== Plasmodium falciparum PF3D7_0810300 (Protein phosphatase PPM5, putative) ==

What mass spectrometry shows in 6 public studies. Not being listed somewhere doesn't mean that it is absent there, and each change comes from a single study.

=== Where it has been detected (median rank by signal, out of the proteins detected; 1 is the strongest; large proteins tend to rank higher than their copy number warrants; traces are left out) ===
• cultured cells (Plasmodium falciparum with Homo sapiens) | #310 of 2500 (1 study)
• stage V gametocytes | #630 of 2300 (1 study)
• gametocytes | #940 of 4300 (1 study)
• cultured cells | #1300 of 3800 (2 studies, 1200 to 1400)
• asexual blood stage (Plasmodium falciparum with Homo sapiens) | #1600 of 5900 (1 study)

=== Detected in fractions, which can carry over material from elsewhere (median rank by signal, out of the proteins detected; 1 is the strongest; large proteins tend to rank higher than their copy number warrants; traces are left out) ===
• gametocytes, 45-60% sucrose fraction | #230 of 1700 (1 study)
• gametocytes, 25-35% sucrose fraction | #380 of 1600 (1 study)
• gametocytes, 35-45% sucrose fraction | #450 of 1700 (1 study)

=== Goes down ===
• Plasmodium falciparum parasites in cultured human red blood cells, whole cell lysate; GID2 knockout vs wild type: 1.5x (n=5)
• Plasmodium falciparum IGP2 gametocytes in cultured human red blood cells; DPL deletion vs wild type, day 12: 1.8x (n=4)